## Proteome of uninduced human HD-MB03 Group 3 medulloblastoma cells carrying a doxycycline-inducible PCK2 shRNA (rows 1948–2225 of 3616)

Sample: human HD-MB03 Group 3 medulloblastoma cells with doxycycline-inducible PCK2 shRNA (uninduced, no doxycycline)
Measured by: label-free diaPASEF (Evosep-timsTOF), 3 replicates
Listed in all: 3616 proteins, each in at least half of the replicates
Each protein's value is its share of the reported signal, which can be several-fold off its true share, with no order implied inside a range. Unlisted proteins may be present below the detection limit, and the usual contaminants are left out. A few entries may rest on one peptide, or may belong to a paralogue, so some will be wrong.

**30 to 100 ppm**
AAAS – Aladin
AACS – Acetoacetyl-CoA synthetase
AARS2 – Alanine--tRNA ligase, mitochondrial
AARSD1 – Alanyl-tRNA editing protein Aarsd1
ACACA – Acetyl-CoA carboxylase 1
ACSL1 – Long-chain-fatty-acid--CoA ligase 1
ACSL3 – Fatty acid CoA ligase Acsl3
ADD1 – Alpha-adducin
ADK – Adenosine kinase
ADNP – Activity-dependent neuroprotector homeobox protein
AGO1 – Protein argonaute-1
AKR7A2 – Aflatoxin B1 aldehyde reductase member 2
AKT3 – RAC-gamma serine/threonine-protein kinase
ALDOC – Fructose-bisphosphate aldolase C
ANAPC7 – Anaphase-promoting complex subunit 7
ANK2 – Ankyrin-2
AP2A2 – AP-2 complex subunit alpha-2
ARHGAP17 – Rho GTPase-activating protein 17
ARHGAP35 – Rho GTPase-activating protein 35
ARID1B – AT-rich interactive domain-containing protein 1B
ASAH1 – Acid ceramidase
ASCC1 – Activating signal cointegrator 1 complex subunit 1
ATP2B1 – Plasma membrane calcium-transporting ATPase 1
ATP2B4 – Plasma membrane calcium-transporting ATPase 4
ATP6V1C1 – V-type proton ATPase subunit C 1
ATXN2 – Ataxin-2
ATXN7L3B – Ataxin-7-like protein 3B
BCAT2 – Branched-chain-amino-acid aminotransferase, mitochondrial
BLOC1S2 – Biogenesis of lysosome-related organelles complex 1 subunit 2
BPNT1 – 3'(2'),5'-bisphosphate nucleotidase 1
BPTF – Nucleosome-remodeling factor subunit BPTF
C11orf98 – Uncharacterized protein C11orf98
CACNA2D1 – Voltage-dependent calcium channel subunit alpha-2/delta-1
CAP2 – Adenylyl cyclase-associated protein 2
CD151 – CD151 antigen
CD44 – CD44 antigen
CDK4 – Cyclin-dependent kinase 4
CERS2 – Ceramide synthase 2
CFL2 – Cofilin-2
CHAF1A – Chromatin assembly factor 1 subunit A
CHERP – Calcium homeostasis endoplasmic reticulum protein
CHMP2A – Charged multivesicular body protein 2a
CHMP6 – Charged multivesicular body protein 6
CLTB – Clathrin light chain B
CNTN1 – Contactin-1
COA7 – Cytochrome c oxidase assembly factor 7
COPG2 – Coatomer subunit gamma-2
CPNE1 – Copine-1
CPOX – Oxygen-dependent coproporphyrinogen-III oxidase, mitochondrial
CPSF1 – Cleavage and polyadenylation specificity factor subunit 1
CPSF3 – Cleavage and polyadenylation specificity factor subunit 3
CTDSPL2 – CTD small phosphatase-like protein 2
CTTN – Src substrate cortactin
CUL4B – Cullin-4B
CUTC – Copper homeostasis protein cutC homolog
CWC15 – Spliceosome-associated protein CWC15 homolog
CYB5B – Cytochrome b5 type B
CYB5R1 – NADH-cytochrome b5 reductase 1
DFFA – DNA fragmentation factor subunit alpha
DHX33 – ATP-dependent RNA helicase DHX33
DHX36 – ATP-dependent DNA/RNA helicase DHX36
DIAPH2 – Protein diaphanous homolog 2
DIDO1 – Death-inducer obliterator 1
DLG1 – Disks large homolog 1
DNAJC2 – DnaJ homolog subfamily C member 2
DOCK1 – Dedicator of cytokinesis protein 1
DYNC1LI1 – Cytoplasmic dynein 1 light intermediate chain 1
ECHDC3 – Enoyl-CoA hydratase domain-containing protein 3, mitochondrial
EDC3 – Enhancer of mRNA-decapping protein 3
EED – Polycomb protein EED
EME1 – Structure-specific endonuclease subunit EME1
EOGT – EGF domain-specific O-linked N-acetylglucosamine transferase
EP300 – Histone acetyltransferase p300
EPS15 – Epidermal growth factor receptor substrate 15
EPS15L1 – Epidermal growth factor receptor substrate 15-like 1
EWSR1 – RNA-binding protein EWS
EXOSC3 – Exosome complex component RRP40
EXOSC5 – Exosome complex component RRP46
FAHD2A – Oxaloacetate tautomerase FAHD2A, mitochondrial
FAM3C – Protein FAM3C
FBXO30 – F-box only protein 30
FERMT2 – Fermitin family homolog 2
FIGNL1 – Fidgetin-like protein 1
FIP1L1 – Pre-mRNA 3'-end-processing factor FIP1
FMNL2 – Formin-like protein 2
FRA10AC1 – Protein FRA10AC1
FRG1 – Protein FRG1
GATAD2B – Transcriptional repressor p66-beta
GATB – Glutamyl-tRNA(Gln) amidotransferase subunit B, mitochondrial
GEMIN4 – Gem-associated protein 4
GGA3 – ADP-ribosylation factor-binding protein GGA3
GGH – Gamma-glutamyl hydrolase
GIPC1 – PDZ domain-containing protein GIPC1
GIT1 – ARF GTPase-activating protein GIT1
GLG1 – Golgi apparatus protein 1
GLT8D1 – Glycosyltransferase 8 domain-containing protein 1
GMEB1 – Glucocorticoid modulatory element-binding protein 1
GMPPA – Mannose-1-phosphate guanylyltransferase regulatory subunit alpha
GNA13 – Guanine nucleotide-binding protein subunit alpha-13
GOLGB1 – Golgin subfamily B member 1
GPKOW – G-patch domain and KOW motifs-containing protein
GTF3C3 – General transcription factor 3C polypeptide 3
GUK1 – Guanylate kinase
GYG1 – Glycogenin-1
HAUS5 – HAUS augmin-like complex subunit 5
HDGFL2 – Hepatoma-derived growth factor-related protein 2
HGS – Hepatocyte growth factor-regulated tyrosine kinase substrate
HIP1 – Huntingtin-interacting protein 1
HLTF – Helicase-like transcription factor
HMBS – Porphobilinogen deaminase
HMOX2 – Heme oxygenase 2
HNRNPLL – Heterogeneous nuclear ribonucleoprotein L-like
HNRNPUL1 – Heterogeneous nuclear ribonucleoprotein U-like protein 1
HSD17B4 – Peroxisomal multifunctional enzyme type 2
HSF1 – Heat shock factor protein 1
HSPA13 – Heat shock 70 kDa protein 13
IMP4 – U3 small nucleolar ribonucleoprotein protein IMP4
INTS13 – Integrator complex subunit 13
INTS3 – Integrator complex subunit 3
KDM5C – Lysine-specific demethylase 5C
KIF2C – Kinesin-like protein KIF2C
KLC1 – Kinesin light chain 1
KMT2B – Histone-lysine N-methyltransferase 2B
L3MBTL3 – Lethal(3)malignant brain tumor-like protein 3
LEO1 – RNA polymerase-associated protein LEO1
LGALS3 – Galectin-3
LIMS1 – LIM and senescent cell antigen-like-containing domain protein 1
LIPA – Lysosomal acid lipase/cholesteryl ester hydrolase
LRP8 – Low-density lipoprotein receptor-related protein 8
LSG1 – Large subunit GTPase 1 homolog
LSM8 – U6 snRNA-associated Sm-like protein LSm8
LYAR – Cell growth-regulating nucleolar protein
MAB21L1 – Putative nucleotidyltransferase MAB21L1
MACROD1 – ADP-ribose glycohydrolase MACROD1
MAD2L1 – Mitotic spindle assembly checkpoint protein MAD2A
MAP2K4 – Dual specificity mitogen-activated protein kinase kinase 4
MAVS – Mitochondrial antiviral-signaling protein
MCCC2 – Methylcrotonoyl-CoA carboxylase beta chain, mitochondrial
MEPCE – 7SK snRNA methylphosphate capping enzyme
MGMT – Methylated-DNA--protein-cysteine methyltransferase
MOV10 – Helicase MOV-10
MRPL1 – Large ribosomal subunit protein uL1m
MRPL15 – Large ribosomal subunit protein uL15m
MRPL22 – Large ribosomal subunit protein uL22m
MRPL37 – Large ribosomal subunit protein mL37
MRPS12 – Small ribosomal subunit protein uS12m
MRPS18A – Large ribosomal subunit protein mL66
MRPS26 – Small ribosomal subunit protein mS26
MRPS5 – Small ribosomal subunit protein uS5m
MTIF2 – Translation initiation factor IF-2, mitochondrial
MYCBP – c-Myc-binding protein
MYDGF – Myeloid-derived growth factor
MYH7 – Myosin-7
NAA35 – N-alpha-acetyltransferase 35, NatC auxiliary subunit
NAV1 – Neuron navigator 1
NDUFA3 – NADH dehydrogenase [ubiquinone] 1 alpha subcomplex subunit 3
NDUFB9 – NADH dehydrogenase [ubiquinone] 1 beta subcomplex subunit 9
NDUFS3 – NADH dehydrogenase [ubiquinone] iron-sulfur protein 3, mitochondrial
NEDD8 – Ubiquitin-like protein NEDD8
NEK9 – Serine/threonine-protein kinase Nek9
NFS1 – Cysteine desulfurase
NFU1 – NFU1 iron-sulfur cluster scaffold homolog, mitochondrial
NIBAN2 – Protein Niban 2
NLE1 – Notchless protein homolog 1
NOC3L – Nucleolar complex protein 3 homolog
NT5C2 – Cytosolic purine 5'-nucleotidase
NT5DC1 – 5'-nucleotidase domain-containing protein 1
NUBP1 – Cytosolic Fe-S cluster assembly factor NUBP1
NUCB1 – Nucleobindin-1
NUDT2 – Bis(5'-nucleosyl)-tetraphosphatase [asymmetrical]
NUDT9 – ADP-ribose pyrophosphatase, mitochondrial
NXN – Nucleoredoxin
OCIAD2 – OCIA domain-containing protein 2
OSBP – Oxysterol-binding protein 1
PALD1 – Paladin
PAWR – PRKC apoptosis WT1 regulator protein
PBK – Lymphokine-activated killer T-cell-originated protein kinase
PDCL3 – Phosducin-like protein 3
PEA15 – Astrocytic phosphoprotein PEA-15
PEG10 – Retrotransposon-derived protein PEG10
PELP1 – Proline-, glutamic acid- and leucine-rich protein 1
PFDN1 – Prefoldin subunit 1
PFKL – ATP-dependent 6-phosphofructokinase, liver type
PHC2 – Polyhomeotic-like protein 2
PHF5A – PHD finger-like domain-containing protein 5A
PI4KB – Phosphatidylinositol 4-kinase beta
PITRM1 – Presequence protease, mitochondrial
POLA1 – DNA polymerase alpha catalytic subunit
POLR1B – DNA-directed RNA polymerase I subunit RPA2
PPOX – Protoporphyrinogen oxidase
PPP3R1 – Calcineurin subunit B type 1
PPP4R3A – Serine/threonine-protein phosphatase 4 regulatory subunit 3A
PPP6R3 – Serine/threonine-protein phosphatase 6 regulatory subunit 3
PQBP1 – Polyglutamine-binding protein 1
PREB – Guanine nucleotide-exchange factor SEC12
PRPF38B – Pre-mRNA-splicing factor 38B
PSMD5 – 26S proteasome non-ATPase regulatory subunit 5
PTPN1 – Tyrosine-protein phosphatase non-receptor type 1
PWP1 – Periodic tryptophan protein 1 homolog
RAB21 – Ras-related protein Rab-21
RAB3B/RAB3C – Ras-related protein Rab-3B
RAB3GAP1 – Rab3 GTPase-activating protein catalytic subunit
RAB3GAP2 – Rab3 GTPase-activating protein non-catalytic subunit
RAB4A – Ras-related protein Rab-4A
RBM15 – RNA-binding protein 15
RCCD1 – RCC1 domain-containing protein 1
REXO2 – Oligoribonuclease, mitochondrial
RFC1 – Replication factor C subunit 1
RIDA – 2-iminobutanoate/2-iminopropanoate deaminase
RIF1 – Telomere-associated protein RIF1
RNASEH2C – Ribonuclease H2 subunit C
RNF126 – E3 ubiquitin-protein ligase RNF126
RNF40 – E3 ubiquitin-protein ligase BRE1B
RPIA – Ribose-5-phosphate isomerase
RPRD2 – Regulation of nuclear pre-mRNA domain-containing protein 2
RPS6KA1 – Ribosomal protein S6 kinase alpha-1
RPTOR – Regulatory-associated protein of mTOR
RRP8 – Ribosomal RNA-processing protein 8
SAMD1 – Sterile alpha motif domain-containing protein 1
SAMHD1 – Deoxynucleoside triphosphate triphosphohydrolase SAMHD1
SDF4 – 45 kDa calcium-binding protein
SEC24C – Protein transport protein Sec24C
SETD3 – Actin-histidine N-methyltransferase
SGPL1 – Sphingosine-1-phosphate lyase 1
SH3PXD2B – SH3 and PX domain-containing protein 2B
SIRT5 – NAD-dependent protein deacylase sirtuin-5, mitochondrial
SLAIN2 – SLAIN motif-containing protein 2
SLC38A1 – Sodium-coupled neutral amino acid symporter 1
SLC4A2 – Anion exchange protein 2
SLC7A5 – Large neutral amino acids transporter small subunit 1
SLK – STE20-like serine/threonine-protein kinase
SMAD5 – Mothers against decapentaplegic homolog 5
SMIM20 – Small integral membrane protein 20
SPCS3 – Signal peptidase complex subunit 3
SRP54 – Signal recognition particle subunit SRP54
STRN – Striatin
STUB1 – E3 ubiquitin-protein ligase CHIP
STX6 – Syntaxin-6
SUCLG1 – Succinate--CoA ligase [ADP/GDP-forming] subunit alpha, mitochondrial
SULT1A1 – Sulfotransferase 1A1
TACC3 – Transforming acidic coiled-coil-containing protein 3
TACO1 – Translational activator of cytochrome c oxidase 1
TARS2 – Threonine--tRNA ligase, mitochondrial
TBC1D15 – TBC1 domain family member 15
TBCE – Tubulin-specific chaperone E
TCAF1 – TRPM8 channel-associated factor 1
TERF2IP – Telomeric repeat-binding factor 2-interacting protein 1
THOC6 – THO complex subunit 6
THOP1 – Thimet oligopeptidase
TMED7 – Transmembrane emp24 domain-containing protein 7
TMEM30A – Cell cycle control protein 50A
TMEM38B – Trimeric intracellular cation channel type B
TRIP13 – Pachytene checkpoint protein 2 homolog
TRRAP – Transformation/transcription domain-associated protein
TSG101 – Tumor susceptibility gene 101 protein
TXLNG – Gamma-taxilin
UBE2G1 – Ubiquitin-conjugating enzyme E2 G1
UBE2S – Ubiquitin-conjugating enzyme E2 S
UBE2T – Ubiquitin-conjugating enzyme E2 T
UBLCP1 – Ubiquitin-like domain-containing CTD phosphatase 1
UCKL1 – Uridine-cytidine kinase-like 1
UNG – Uracil-DNA glycosylase
USP3 – Ubiquitin carboxyl-terminal hydrolase 3
VAPB – Vesicle-associated membrane protein-associated protein B/C
VPS25 – Vacuolar protein-sorting-associated protein 25
WDR4 – tRNA (guanine-N(7)-)-methyltransferase non-catalytic subunit WDR4
WDR75 – WD repeat-containing protein 75
WIPF2 – WAS/WASL-interacting protein family member 2
WIZ – Protein Wiz
XPNPEP1 – Xaa-Pro aminopeptidase 1
XPOT – Exportin-T
YLPM1 – YLP motif-containing protein 1
YY1 – Transcriptional repressor protein YY1
ZC3H11A – Zinc finger CCCH domain-containing protein 11A
ZC3H14 – Zinc finger CCCH domain-containing protein 14
ZC3HC1 – Zinc finger C3HC-type protein 1
ZNF609 – Zinc finger protein 609
ZNF830 – Zinc finger protein 830